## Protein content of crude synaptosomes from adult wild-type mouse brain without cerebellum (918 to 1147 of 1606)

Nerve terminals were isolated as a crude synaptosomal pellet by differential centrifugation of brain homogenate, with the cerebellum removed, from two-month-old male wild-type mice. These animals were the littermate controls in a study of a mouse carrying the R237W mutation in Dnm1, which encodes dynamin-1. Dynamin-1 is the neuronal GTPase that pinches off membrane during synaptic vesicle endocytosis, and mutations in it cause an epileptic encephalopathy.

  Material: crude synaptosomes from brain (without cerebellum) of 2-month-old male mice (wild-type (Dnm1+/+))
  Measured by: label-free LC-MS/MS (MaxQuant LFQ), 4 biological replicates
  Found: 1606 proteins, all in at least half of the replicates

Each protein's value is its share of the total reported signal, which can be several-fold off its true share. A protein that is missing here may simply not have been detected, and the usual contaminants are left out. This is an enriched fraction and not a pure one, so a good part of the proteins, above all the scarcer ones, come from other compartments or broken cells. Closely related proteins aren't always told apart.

| gene | protein id | amount (ppm) | known location |
| --- | --- | --- | --- |
| Twf1 | Q91YR1 | 56 | cytoplasm and cytoskeleton |
| Cst3 | P21460 | 56 | secreted |
| Ncald | Q91X97 | 56 |  |
| Tmem30a | Q8VEK0 | 56 | membrane and cell membrane |
| Dync1i1 | O88485 | 55 | cytoplasm and chromosome |
| Psmb4 | P99026 | 55 | cytoplasm and nucleus |
| Rab3b | Q9CZT8 | 55 | cell membrane and Golgi |
| Dgkb | Q6NS52 | 55 | postsynaptic cell membrane and cell membrane |
| Homer2 | Q9QWW1 | 55 | cytoplasm and cell membrane |
| Lingo1 | Q9D1T0 | 55 | cell membrane |
| Ap3d1 | O54774 | 55 | cytoplasm and Golgi |
| Eci2 | Q9WUR2 | 55 | mitochondrion and peroxisome |
| Pdcd6 | P12815 | 55 | endoplasmic reticulum and cytoplasmic vesicle |
| Hsd17b8 | P50171 | 55 | mitochondrion |
| Stxbp5l | Q5DQR4 | 55 | cytoplasm and cell membrane |
| Crat | P47934 | 54 | endoplasmic reticulum and peroxisome |
| Ptpn11 | P35235 | 54 | cytoplasm |
| Itsn1 | Q9Z0R4 | 54 | endomembrane system and synapse |
| Gna11 | P21278 | 54 | cell membrane and cytoplasm |
| Tpd52 | Q62393 | 54 |  |
| Lyrm4 | Q8K215 | 54 | mitochondrion and nucleus |
| Slc25a25 | A2ASZ8 | 54 | mitochondrion |
| Prrt2 | E9PUL5 | 54 | cell membrane and presynaptic cell membrane |
| Them4 | Q3UUI3 | 54 | cell membrane and cell projection |
| Kcnma1 | Q08460 | 54 | cell membrane |
| Tpm1/Tpm2 | P58771 | 54 | cytoplasm and cytoskeleton |
| Rab21 | P35282 | 53 | endoplasmic reticulum and Golgi |
| Ppp1cc | P63087 | 53 | cytoplasm and nucleus |
| Elfn2 | Q68FM6 | 53 | membrane |
| Acad8 | Q9D7B6 | 53 | mitochondrion |
| Alb | P07724 | 53 | secreted |
| Adgrl1 | Q80TR1 | 53 | cell membrane and cell projection |
| Prps1 | Q9D7G0 | 53 |  |
| Txnl1 | Q8CDN6 | 53 | cytoplasm and nucleus |
| Psma3 | O70435 | 53 | cytoplasm and nucleus |
| Cfl2 | P45591 | 53 | nucleus and cytoplasm |
| Me1 | P06801 | 52 | cytoplasm |
| Dlgap1 | Q9D415 | 52 | cell membrane and postsynaptic density |
| Ass1 | P16460 | 52 | cytoplasm and cytosol |
| Slc30a3 | P97441 | 52 | cytoplasmic vesicle and secretory vesicle |
| Endod1 | Q8C522 | 52 | secreted |
| Epha4 | Q03137 | 52 | cell membrane and cell projection |
| Nln | Q91YP2 | 52 | mitochondrion and cytoplasm |
| Psma2 | P49722 | 52 | cytoplasm and nucleus |
| Ajm1 | A2AJA9 | 51 | apical cell membrane and cell projection |
| Aco1 | P28271 | 51 | cytoplasm and cytosol |
| Thnsl1 | Q8BH55 | 51 |  |
| Ahcy | P50247 | 51 | cytoplasm and melanosome |
| Cacng8 | Q8VHW2 | 51 | cell membrane and postsynaptic density membrane |
| Trim2 | Q9ESN6 | 50 | cytoplasm |
| Abcb7 | Q61102 | 50 | mitochondrion |
| Hcn2 | O88703 | 50 | cell membrane |
| Dtd1 | Q9DD18 | 50 | nucleus and cytoplasm |
| Mtcl3 | Q6NZL0 | 50 | membrane |
| Gsk3b | Q9WV60 | 50 | cytoplasm and nucleus |
| Snx1 | Q9WV80 | 50 | endosome membrane and Golgi |
| Diras2 | Q5PR73 | 50 | cell membrane |
| C2cd2l | Q80X80 | 50 | endoplasmic reticulum and cell membrane |
| Prkca | P20444 | 49 | cytoplasm and cell membrane |
| Slc6a17 | Q8BJI1 | 49 | cytoplasmic vesicle and secretory vesicle |
| Ppme1 | Q8BVQ5 | 49 |  |
| Ahsa1 | Q8BK64 | 49 | cytoplasm and cytosol |
| Tamm41 | Q3TUH1 | 49 | mitochondrion |
| Hpcal4 | Q8BGZ1 | 48 |  |
| Suclg2 | Q9Z2I8 | 48 | mitochondrion |
| Bcs1l | Q9CZP5 | 48 | mitochondrion |
| Hspa2 | P17156 | 48 | cytoplasm and cytoskeleton |
| Ak2 | Q9WTP6 | 48 | mitochondrion |
| Nectin1 | Q9JKF6 | 48 | cell membrane and cell junction |
| Rab18 | P35293 | 47 | endoplasmic reticulum and Golgi |
| Snx4 | Q91YJ2 | 47 | early endosome and early endosome membrane |
| Rpl4 | Q9D8E6 | 47 | cytoplasm |
| Rpn1 | Q91YQ5 | 47 | endoplasmic reticulum |
| Mthfd1 | Q922D8 | 46 | cytoplasm |
| Rpl3 | P27659 | 46 | nucleus and nucleolus |
| Klc1 | O88447 | 46 | cell projection and growth cone |
| Erp29 | P57759 | 46 | endoplasmic reticulum and melanosome |
| Tollip | Q9QZ06 | 46 | cytoplasm and endosome |
| Plxna4 | Q80UG2 | 46 | cell membrane |
| Gfm1 | Q8K0D5 | 46 | mitochondrion |
| Ppid | Q9CR16 | 45 | cytoplasm and nucleus |
| Rpl7 | P14148 | 45 | cytoplasm |
| Arhgef2 | Q60875 | 45 | cytoplasm and cytoskeleton |
| Hdhd3 | Q9CYW4 | 45 |  |
| Dhrs1 | Q99L04 | 45 | endoplasmic reticulum |
| Myo1d | Q5SYD0 | 45 | cytoplasm and perikaryon |
| Pmpcb | Q9CXT8 | 45 | mitochondrion |
| Camk1d | Q8BW96 | 45 | cytoplasm and nucleus |
| Lrrc57 | Q9D1G5 | 45 | membrane |
| Itpka | Q8R071 | 45 | cytoplasm and cytoskeleton |
| Ctsb | P10605 | 44 | lysosome and melanosome |
| Chmp4b | Q9D8B3 | 44 | cytoplasm and cytosol |
| Micu3 | Q9CTY5 | 44 | mitochondrion |
| Kras | P32883 | 44 | cell membrane and endomembrane system |
| L2hgdh | Q91YP0 | 43 | mitochondrion |
| Ttc7b | E9Q6P5 | 43 | cytoplasm and cytosol |
| Fis1 | Q9CQ92 | 43 | mitochondrion and peroxisome |
| Mal2 | Q8BI08 | 43 | cell membrane and apical cell membrane |
| Sipa1l1 | Q8C0T5 | 43 | cytoplasm and cytoskeleton |
| Phyhip | Q8K0S0 | 42 |  |
| Psmd2 | Q8VDM4 | 42 |  |
| Pak3 | Q61036 | 42 | cytoplasm |
| Nceh1 | Q8BLF1 | 42 | cell membrane and microsome |
| Synj2bp | Q9D6K5 | 42 | mitochondrion and cytoplasm |
| Astn1 | Q61137 | 42 | cell membrane and perikaryon |
| Ppp5c | Q60676 | 42 | nucleus and cytoplasm |
| Nap1l4 | Q78ZA7 | 42 | nucleus and cytoplasm |
| Abhd11 | Q8K4F5 | 42 | mitochondrion |
| Map4 | P27546 | 42 | cytoplasm and cytoskeleton |
| Tjp1 | P39447 | 42 | cell membrane and cell junction |
| Psmc4 | Q63570 | 42 | cytoplasm and nucleus |
| Fkbp8 | O35465 | 42 | mitochondrion |
| Nlgn2 | Q69ZK9 | 42 | cell membrane and postsynaptic cell membrane |
| Vps26a | P40336 | 42 | cytoplasm and endosome membrane |
| Myo6 | Q64331 | 41 | Golgi and nucleus |
| Stxbp5 | Q8K400 | 41 | cytoplasm and cell membrane |
| Hgs | Q99LI8 | 41 | cytoplasm and early endosome membrane |
| Dhodh | O35435 | 41 | mitochondrion |
| Atad1 | Q9D5T0 | 41 | mitochondrion and peroxisome |
| Rab35 | Q6PHN9 | 41 | cell membrane and membrane |
| Cat | P24270 | 41 | peroxisome |
| Bcat1 | P24288 | 41 | cytoplasm |
| Tpp1 | O89023 | 41 | lysosome and melanosome |
| Cops2 | P61202 | 40 | cytoplasm and nucleus |
| Blmh | Q8R016 | 40 | cytoplasm and cytoplasmic granule |
| Get3 | O54984 | 40 | cytoplasm and endoplasmic reticulum |
| Slc27a4 | Q91VE0 | 40 | endoplasmic reticulum |
| Cntn2 | Q61330 | 40 | cell membrane |
| Ppfia2 | Q8BSS9 | 40 | cytoplasm and cell surface |
| Rac3 | P60764 | 40 | cytoplasm and endomembrane system |
| Cox5a | P12787 | 39 | mitochondrion |
| Asah1 | Q9WV54 | 39 | lysosome and secreted |
| Cops8 | Q8VBV7 | 39 | cytoplasm and nucleus |
| Txnrd1 | Q9JMH6 | 39 | cytoplasm |
| Rpsa | P14206 | 39 | cell membrane and cytoplasm |
| Bckdha | P50136 | 39 | mitochondrion |
| Rgs6 | Q9Z2H2 | 39 | cytoplasm and cytosol |
| Adh5 | P28474 | 39 | cytoplasm |
| Pafah1b2 | Q61206 | 38 | cytoplasm |
| Smap1 | Q91VZ6 | 38 | cell membrane |
| Numbl | O08919 | 38 | cytoplasm |
| Cdc42bpb | Q7TT50 | 38 | cytoplasm and cell membrane |
| Acot11 | Q8VHQ9 | 38 | mitochondrion and cytoplasm |
| Gabbr2 | Q80T41 | 38 | cell membrane and postsynaptic cell membrane |
| Por | P37040 | 38 | endoplasmic reticulum |
| Agfg1 | Q8K2K6 | 38 | nucleus and cytoplasmic vesicle |
| Mtnd1 | P03888 | 38 | mitochondrion |
| Acads | Q07417 | 38 | mitochondrion |
| Syt12 | Q920N7 | 38 | cytoplasmic vesicle and secretory vesicle |
| Rps11 | P62281 | 38 | cytoplasm and nucleus |
| Scai | Q8C8N2 | 38 | membrane and nucleus |
| Ggt7 | Q99JP7 | 38 | membrane |
| Psmc5 | P62196 | 38 | cytoplasm and nucleus |
| Hmox2 | O70252 | 38 | microsome membrane and endoplasmic reticulum |
| Mrps34 | Q9JIK9 | 37 | mitochondrion |
| Wars1 | P32921 | 37 | cytoplasm |
| Apool | Q78IK4 | 37 | mitochondrion |
| Nars1 | Q8BP47 | 37 | cytoplasm |
| Apoe | P08226 | 37 | secreted and extracellular space |
| Llgl1 | Q80Y17 | 37 | early endosome membrane and Golgi |
| Aqp4 | P55088 | 37 | cell membrane and basolateral cell membrane |
| Gpx1 | P11352 | 37 | cytoplasm and mitochondrion |
| Pex5l | Q8C437 | 37 | cytoplasm and membrane |
| Prodh | Q9WU79 | 37 | mitochondrion |
| Mark1 | Q8VHJ5 | 37 | cell membrane and cytoplasm |
| Eif4b | Q8BGD9 | 37 |  |
| Klc2 | O88448 | 37 | cytoplasm and cytoskeleton |
| Nptxr | Q99J85 | 37 | membrane |
| Stk32c | Q8QZV4 | 37 |  |
| Aspa | Q8R3P0 | 37 | cytoplasm and nucleus |
| Ap3s1 | Q9DCR2 | 36 | Golgi and cytoplasmic vesicle membrane |
| Nebl | Q9DC07 | 36 | cytoplasm |
| Hnrnpa3 | Q8BG05 | 36 | nucleus |
| Ociad2 | Q9D8W7 | 36 | endosome and mitochondrion |
| Cacna1e | Q61290 | 36 | membrane |
| Relch | Q148V7 | 36 | recycling endosome and Golgi |
| Wdr13 | Q91V09 | 36 | nucleus |
| Ubqln2 | Q9QZM0 | 36 | cytoplasm and nucleus |
| Ckap5 | A2AGT5 | 36 | cytoplasm and cytoskeleton |
| Grm2 | Q14BI2 | 35 | cell membrane and synapse |
| Guk1 | Q64520 | 35 | photoreceptor inner segment and cytoplasm |
| Pdpr | Q7TSQ8 | 35 | mitochondrion |
| Ppm1e | Q80TL0 | 35 | nucleus and cytoplasm |
| Srgap3 | Q812A2 | 35 |  |
| Sec14l2 | Q99J08 | 35 | cytoplasm and nucleus |
| Yars1 | Q91WQ3 | 35 | cytoplasm and nucleus |
| Pde10a | Q8CA95 | 35 | cytoplasm and cytosol |
| Slc25a42 | Q8R0Y8 | 35 | mitochondrion |
| Rpl11 | Q9CXW4 | 35 | nucleus and nucleolus |
| Dlgap4 | B1AZP2 | 35 | membrane |
| Gak | Q99KY4 | 35 | cytoplasm and perinuclear region |
| Rpl8 | P62918 | 35 | cytoplasm |
| Myl6 | Q60605 | 35 |  |
| Ddost | O54734 | 35 | endoplasmic reticulum |
| Psmb3 | Q9R1P1 | 35 | cytoplasm and nucleus |
| Ddb1 | Q3U1J4 | 35 | cytoplasm and nucleus |
| Sars2 | Q9JJL8 | 35 | mitochondrion |
| Acss1 | Q99NB1 | 35 | mitochondrion |
| Fkbp2 | P45878 | 35 | endoplasmic reticulum |
| Cox5b | P19536 | 35 | mitochondrion |
| Atp5if1 | O35143 | 35 | mitochondrion |
| Gng12 | Q9DAS9 | 34 | cell membrane |
| Mat2a | Q3THS6 | 34 |  |
| Hnrnpa2b1 | O88569 | 34 | nucleus and nucleoplasm |
| Enpp6 | Q8BGN3 | 34 | cell membrane |
| Wasf3 | Q8VHI6 | 34 | cytoplasm and cytoskeleton |
| Rdx | P26043 | 34 | cell membrane and cytoplasm |
| Kbtbd11 | Q8BNW9 | 34 |  |
| Osbpl1a | Q91XL9 | 34 | late endosome |
| Psmc3 | O88685 | 33 | cytoplasm and nucleus |
| Clic4 | Q9QYB1 | 33 | cytoplasm and cytoskeleton |
| Acyp1 | P56376 | 33 |  |
| Epn2 | Q8CHU3 | 33 | cytoplasm |
| Pdk1 | Q8BFP9 | 33 | mitochondrion |
| Fdps | Q920E5 | 33 | cytoplasm |
| Fgf12 | P61329 | 33 | nucleus |
| Kif5b | Q61768 | 33 | cytoplasm and cytoskeleton |
| Clint1 | Q99KN9 | 33 | cytoplasm and perinuclear region |
| Arhgap44 | Q5SSM3 | 33 | cell projection and dendritic spine |
| Capn5 | O08688 | 33 |  |
| Ntrk2 | P15209 | 33 | cell membrane and endosome membrane |
| Gltp | Q9JL62 | 33 | cytoplasm |
| Erc1 | Q811U3 | 32 | cytoplasm and cytoskeleton |
| Pls3 | Q99K51 | 32 | cytoplasm |
| Ak5 | Q920P5 | 32 | cytoplasm |
| Agap3 | Q8VHH5 | 32 | cytoplasm |
| Paics | Q9DCL9 | 32 |  |
| Anxa7 | Q07076 | 32 |  |
| Tbc1d10b | Q8BHL3 | 32 | cytoplasm |
| Mrrf | Q9D6S7 | 32 | mitochondrion |